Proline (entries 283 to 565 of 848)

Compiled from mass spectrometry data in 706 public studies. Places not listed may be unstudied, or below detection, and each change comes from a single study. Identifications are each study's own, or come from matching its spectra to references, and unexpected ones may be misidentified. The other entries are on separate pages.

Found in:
• ovarian cancer cells (Homo sapiens) [1 study]
• BIN-67 cells (Homo sapiens) [1 study]
• UOK262 cells (Homo sapiens) [1 study]
• A549 cells (Homo sapiens with Rickettsia parkeri) [1 study]
• kidney perfusate (Homo sapiens) [1 study]
• amniotic fluid (Homo sapiens) [1 study]
• inferior temporal gyrus (Homo sapiens) [1 study]
• ICC21 cells (Homo sapiens) [1 study]
• prostate tumor xenograft (Homo sapiens with Mus musculus) [1 study]
• peripheral blood mononuclear cells (Homo sapiens) [1 study]
• tumor-associated myeloid cells (Homo sapiens) [1 study]
• colorectal cancer cells (Homo sapiens) [1 study]
• esophagus (Homo sapiens) [1 study]
• rectal tumor (Homo sapiens) [1 study]
• KURAMOCHI cells (Homo sapiens) [1 study]
• cortical organoids (Homo sapiens) [1 study]
• CD8 CAR-T cells (Homo sapiens) [1 study]
• feces (Homo sapiens with Campylobacter) [1 study]
• primary tumor (Homo sapiens) [1 study]
• metastatic tumor (Homo sapiens) [1 study]
• tear fluid (Homo sapiens) [1 study]
• glioblastoma cells (Homo sapiens) [1 study]
• JHOC-5 cells (Homo sapiens) [1 study]
• skin-derived cells (Homo sapiens) [1 study]
• BT-474 cells (Homo sapiens) [1 study]
• CAL-120 cells (Homo sapiens) [1 study]
• HCC1806 cells (Homo sapiens) [1 study]
• Hs 578T cells (Homo sapiens) [1 study]
• SUM159PT cells (Homo sapiens) [1 study]
• pulmonary artery smooth muscle cells (Homo sapiens) [1 study]
• MDA-MB-453 cells (Homo sapiens) [1 study]
• lymphoblastoid cells (Homo sapiens) [1 study]
• iPSC-derived cardiomyocytes (Homo sapiens) [1 study]
• lung tumor (Homo sapiens) [1 study]
• T cells (Homo sapiens) [1 study]
• MIA PaCa-2 cells (Homo sapiens) [1 study]
• iPSC-derived microglia (Homo sapiens) [1 study]
• red blood cells (Homo sapiens with Plasmodium falciparum) [1 study]
• monocytes (Homo sapiens) [1 study]
• A375-VR cells (Homo sapiens) [1 study]
• red blood cells (Homo sapiens with Babesia divergens) [1 study]
• peritoneal fluid (Homo sapiens) [1 study]
• MCF10A cells (Homo sapiens) [1 study]
• natural killer cells (Homo sapiens) [1 study]
• IMR-90 cells (Homo sapiens) [1 study]
• H1299 cells (Homo sapiens) [1 study]
• clear cell renal cell carcinoma (Homo sapiens) [1 study]
• kidney (Homo sapiens) [1 study]
• right atrium (Homo sapiens) [1 study]
• cerebral cortex (Homo sapiens) [1 study]
• lymphoblastoid cell lines (Homo sapiens) [1 study]
• neural progenitor cells (Homo sapiens) [1 study]
• iPSC-derived neural progenitor cells (Homo sapiens) [1 study]
• iPSC-derived forebrain neurons (Homo sapiens) [1 study]
• 143B cells (Homo sapiens) [1 study]
• 143B cells (Homo sapiens with Saccharomyces cerevisiae) [1 study]
• NALM-6 cells (Homo sapiens) [1 study]
• REH cells (Homo sapiens) [1 study]
• MDS-L cells (Homo sapiens) [1 study]
• SEM cells from CNS (Homo sapiens) [1 study]
• glioma stem cells (Homo sapiens) [1 study]
• shoot (Hordeum vulgare) [1 study]
• plant tissue (Hypericum longistylum) [1 study]
• plant tissue (Indigofera bungeana) [1 study]
• cultured cells (Komagataella phaffii) [1 study]
• edible part (Lactuca sativa) [1 study]
• seed (Lens culinaris) [1 study]
• plant tissue (Lespedeza thunbergii subsp. formosa) [1 study]
• liver (Macaca fascicularis) [1 study]
• hepatic portal vein serum (Macaca fascicularis) [1 study]
• several tissues (Marchantia polymorpha) [1 study]
• silage (Medicago sativa) [1 study]
• pupa (Megachile rotundata) [1 study]
• brain (Mesocricetus auratus) [1 study]
• juvenile (Metacarcinus magister) [1 study]
• cultured cells (Microchloropsis gaditana) [1 study]
• blood plasma (Mirounga angustirostris) [1 study]
• plant tissue (Morus alba) [1 study]
• gut (Mus musculus) [1 study]
• duodenum content (Mus musculus) [1 study]
• brown adipocytes (Mus musculus) [1 study]
• placenta (Mus musculus) [1 study]
• natural killer cells (Mus musculus) [1 study]
• epididymal white adipose tissue (Mus musculus) [1 study]
• pre-B cells (Mus musculus) [1 study]
• hindbrain (Mus musculus) [1 study]
• YA95 lymphoma cells (Mus musculus) [1 study]
• AGY571 cells (Mus musculus) [1 study]
• induced pluripotent stem cells (Mus musculus) [1 study]
• embryonic stem cells (Mus musculus) [1 study]
• feces (Mus musculus with Bacteroides acidifaciens) [1 study]
• feces (Mus musculus with Clostridia) [1 study]
• feces (Mus musculus with Escherichia coli) [1 study]
• glioblastoma neurospheres (Mus musculus) [1 study]
• RAW264.7 cells (Mus musculus with murine norovirus 1) [1 study]
• hypothalamus (Mus musculus) [1 study]
• nucleus accumbens (Mus musculus) [1 study]
• cecal contents (Mus musculus with Clostridioides difficile) [1 study]
• blood (Mus musculus) [1 study]
• C2C12 myoblasts (Mus musculus) [1 study]
• kidney cortex (Mus musculus) [1 study]
• anterior cortex (Mus musculus) [1 study]
• intestinal organoids (Mus musculus) [1 study]
• cecal contents (Mus musculus with Bacteroides thetaiotaomicron with Clostridium sporogenes with Escherichia coli) [1 study]
• cecal contents (Mus musculus with Bacteroides thetaiotaomicron with Clostridium sporogenes with Escherichia coli with Clostridioides difficile) [1 study]
• cecal contents (Mus musculus with Bacteroides thetaiotaomicron with Collinsella aerofaciens with Eubacterium rectale with Parabacteroides distasonis with Edwardsiella tarda) [1 study]
• cecal contents (Mus musculus with Bacteroides thetaiotaomicron with Collinsella aerofaciens with Eubacterium rectale with Parabacteroides distasonis with Edwardsiella tarda with Clostridium sporogenes) [1 study]
• cecal contents (Mus musculus with Bacteroides thetaiotaomicron) [1 study]
• cecal contents (Mus musculus with Anaerostipes sp.) [1 study]
• cecal contents (Mus musculus with Citrobacter portucalensis) [1 study]
• feces (Mus musculus with Bacteroides thetaiotaomicron with Collinsella aerofaciens with Eubacterium rectale with Parabacteroides distasonis with Edwardsiella tarda) [1 study]
• feces (Mus musculus with Bacteroides thetaiotaomicron) [1 study]
• feces (Mus musculus with Anaerostipes sp.) [1 study]
• feces (Mus musculus with Citrobacter portucalensis) [1 study]
• blood serum (Mus musculus with Bacteroides thetaiotaomicron with Collinsella aerofaciens with Eubacterium rectale with Parabacteroides distasonis with Edwardsiella tarda) [1 study]
• blood serum (Mus musculus with Bacteroides thetaiotaomicron with Collinsella aerofaciens with Eubacterium rectale with Parabacteroides distasonis with Edwardsiella tarda with Clostridium sporogenes) [1 study]
• blood serum (Mus musculus with Bacteroides thetaiotaomicron) [1 study]
• blood serum (Mus musculus with Clostridium sporogenes) [1 study]
• blood serum (Mus musculus with Anaerostipes sp.) [1 study]
• blood serum (Mus musculus with Citrobacter portucalensis) [1 study]
• urine (Mus musculus with Anaerostipes sp.) [1 study]
• urine (Mus musculus with Citrobacter portucalensis) [1 study]
• blood plasma (Mus musculus with Plasmodium chabaudi) [1 study]
• podocytes (Mus musculus) [1 study]
• brown adipose tissue (Mus musculus) [1 study]
• macrophages (Mus musculus) [1 study]
• macrophages (Mus musculus with Homo sapiens) [1 study]
• peritoneal macrophages (Mus musculus with Homo sapiens) [1 study]
• stress erythroid progenitors (Mus musculus) [1 study]
• duodenum (Mus musculus) [1 study]
• skeletal muscle (tibialis anterior) (Mus musculus) [1 study]
• skeletal muscle (upper arm) (Mus musculus) [1 study]
• 4T1 cells (Mus musculus) [1 study]
• cecum (Mus musculus with Escherichia coli) [1 study]
• hematopoietic stem and progenitor cells (Mus musculus) [1 study]
• tumor-infiltrating neutrophils (Mus musculus) [1 study]
• cecum (Mus musculus with microbial community) [1 study]
• intestinal epithelial cells (Mus musculus) [1 study]
• Fh1fl/fl cells (Mus musculus) [1 study]
• Fh1-/- cells (Mus musculus) [1 study]
• kidney epithelial cells (Mus musculus) [1 study]
• subcutaneous adipose tissue (Mus musculus) [1 study]
• mesenchymal stem cells (Mus musculus) [1 study]
• alveolar macrophages (Mus musculus) [1 study]
• hypothalamus neurons (Mus musculus) [1 study]
• tumor-associated myeloid cells (Mus musculus) [1 study]
• cecal contents (Mus musculus with Eggerthella lenta) [1 study]
• large intestine contents (Mus musculus with Eggerthella lenta) [1 study]
• small intestine contents (Mus musculus with Eggerthella lenta) [1 study]
• dorsal vagal complex (Mus musculus) [1 study]
• choroid plexus (Mus musculus) [1 study]
• peripheral blood mononuclear cells (Mus musculus) [1 study]
• spleen macrophages (Mus musculus) [1 study]
• liver macrophages (Mus musculus) [1 study]
• cultured kidney cells (Mus musculus) [1 study]
• fetal brain (Mus musculus) [1 study]
• fetal heart (Mus musculus) [1 study]
• fetal liver (Mus musculus) [1 study]
• HY19636 cells (Mus musculus) [1 study]
• MEL cells (Mus musculus) [1 study]
• erythroid progenitor cells (Mus musculus) [1 study]
• embryonic liver (Mus musculus) [1 study]
• embryonic cerebrospinal fluid (Mus musculus) [1 study]
• colon mucosa (Mus musculus) [1 study]
• extraocular muscle (Mus musculus) [1 study]
• CAR-T cells (Mus musculus) [1 study]
• CD8 CAR-T cells (Mus musculus) [1 study]
• bladder (Mus musculus) [1 study]
• pancreas (Mus musculus) [1 study]
• thymus (Mus musculus) [1 study]
• tongue (Mus musculus) [1 study]
• microglia (Mus musculus) [1 study]
• proximal small intestine contents (Mus musculus) [1 study]
• mid small intestine contents (Mus musculus) [1 study]
• distal small intestine contents (Mus musculus) [1 study]
• white adipose tissue (Mus musculus) [1 study]
• amygdala (Mus musculus) [1 study]
• feces (Mus musculus with Limosilactobacillus reuteri) [1 study]
• bronchoalveolar lavage fluid (Mus musculus) [1 study]
• bone marrow-derived macrophages (Mus musculus with Escherichia coli) [1 study]
• extensor digitorum longus muscle (Mus musculus) [1 study]
• lung tumor-derived cell lines (Mus musculus) [1 study]
• MPNST cell lines (Mus musculus) [1 study]
• 3T3-L1 cells (Mus musculus) [1 study]
• astrocytes (Mus musculus) [1 study]
• portal vein plasma (Mus musculus) [1 study]
• small cell lung cancer cells (Mus musculus) [1 study]
• T cells (Mus musculus) [1 study]
• splenic Tfh cells (Mus musculus) [1 study]
• edible part (Musa acuminata) [1 study]
• cultured cells (Navicula pelliculosa) [1 study]
• cultured cells (Navicula perminuta) [1 study]
• cultured cells (Nitzschia lecointei) [1 study]
• edible part (Ocimum basilicum) [1 study]
• blood serum (Oncorhynchus mykiss) [1 study]
• plant tissue (Ormosia hosiei) [1 study]
• skeletal muscle (Oryctolagus cuniculus) [1 study]
• caryopsis (Oryza sativa) [1 study]
• grain (Oryza sativa) [1 study]
• whole plant (Oryza sativa) [1 study]
• flag leaf (Oryza sativa) [1 study]
• rumen fluid (Ovis aries) [1 study]
• plant tissue (Passiflora edulis) [1 study]
• plant tissue (Persicaria chinensis) [1 study]
• cultured cells (Phaeodactylum tricornutum) [1 study]
• edible part (Phaseolus vulgaris) [1 study]
• fruit (Phoenix dactylifera) [1 study]
• whole plant tissues (Physcomitrium patens) [1 study]
• plant tissue (Pinellia ternata) [1 study]
• plant tissue (Pithecellobium dulce) [1 study]
• cultured cells (Plasmodium falciparum) [1 study]
• infected red blood cells (Plasmodium falciparum) [1 study]
• plant tissue (Polygonatum cyrtonema) [1 study]
• leaf (Populus tremula x Populus tremuloides) [1 study]
• cultured cells (Porphyromonas gingivalis) [1 study]
• edible part (Prunus persica) [1 study]
• cultured cells (Pseudomonas aeruginosa) [1 study]
• acorn (Quercus ilex) [1 study]
• leaf (Quercus ilex) [1 study]
• root (Quercus ilex) [1 study]
• feces (Rattus norvegicus) [1 study]
• duodenum (Rattus norvegicus) [1 study]
• ileum (Rattus norvegicus) [1 study]
• placenta (Rattus norvegicus) [1 study]
• kidney cortex (Rattus norvegicus) [1 study]
• kidney outer medulla (Rattus norvegicus) [1 study]
• urine (Rattus norvegicus) [1 study]
• amniotic fluid (Rattus norvegicus) [1 study]
• retina (Rattus norvegicus) [1 study]
• renal medulla (Rattus norvegicus) [1 study]
• cecum (Rattus norvegicus) [1 study]
• H9c2 cells (Rattus norvegicus) [1 study]
• esophageal epithelium (Rattus norvegicus) [1 study]
• gastrocnemius muscle (Rattus norvegicus) [1 study]
• kidney (Rattus norvegicus) [1 study]
• brown adipose tissue (Rattus norvegicus) [1 study]
• white adipose tissue (Rattus norvegicus) [1 study]
• cortex (Rattus norvegicus) [1 study]
• skeletal muscle (vastus lateralis) (Rattus norvegicus) [1 study]
• adrenal gland (Rattus norvegicus) [1 study]
• colon (Rattus norvegicus) [1 study]
• spleen (Rattus norvegicus) [1 study]
• ovary (Rattus norvegicus) [1 study]
• small intestine (Rattus norvegicus) [1 study]
• vena cava (Rattus norvegicus) [1 study]
• cerebrospinal fluid (Rattus norvegicus) [1 study]
• cerebral cortex (Rattus norvegicus) [1 study]
• mesenchymal stem cells (Rattus norvegicus) [1 study]
• cultured cells (Ruegeria pomeroyi) [1 study]
• cultured cells (Salmonella enterica subsp. enterica serovar Typhimurium) [1 study]
• adult female worms (Schistosoma mansoni) [1 study]
• plant tissue (Scutellaria barbata) [1 study]
• plant tissue (Selaginella moellendorffii) [1 study]
• leaf (Sisymbrium officinale) [1 study]
• ovary (Solanum lycopersicum) [1 study]
• seed (Solanum lycopersicum with Solanum pimpinellifolium) [1 study]
• edible part (Solanum lycopersicum) [1 study]
• fruit (Solanum lycopersicum) [1 study]
• edible part (Solanum tuberosum) [1 study]
• blood plasma (Sorex araneus) [1 study]
• edible part (Spinacia oleracea) [1 study]
• plant tissue (Stemona japonica) [1 study]
• cultured cells (Streptococcus gordonii) [1 study]
• feces (Sus scrofa) [1 study]
• feces (Sus scrofa with Escherichia coli) [1 study]
• liver (Sus scrofa) [1 study]
• kidney perfusate (Sus scrofa) [1 study]
• urine (Sus scrofa) [1 study]
• cultured cells (Synechocystis sp. PCC 6803) [1 study]
• mixed tissues (Syzygium hancei) [1 study]
• blood plasma (Tamiasciurus hudsonicus) [1 study]
• mixed tissues (Taxus wallichiana) [1 study]
• root (Thesium chinense) [1 study]
• haustorium (Thesium chinense) [1 study]
• cultured cells (Toxoplasma gondii) [1 study]
• tachyzoites (Toxoplasma gondii) [1 study]
• bradyzoite tissue cysts (Toxoplasma gondii) [1 study]
• flag leaf (Triticum aestivum) [1 study]
• cultured cells (Trypanosoma brucei brucei) [1 study]
• plant tissue (Vernicia fordii) [1 study]
• cultured cells (Vibrio cholerae) [1 study]
• seed (Vigna unguiculata) [1 study]
• wine (Vitis vinifera) [1 study]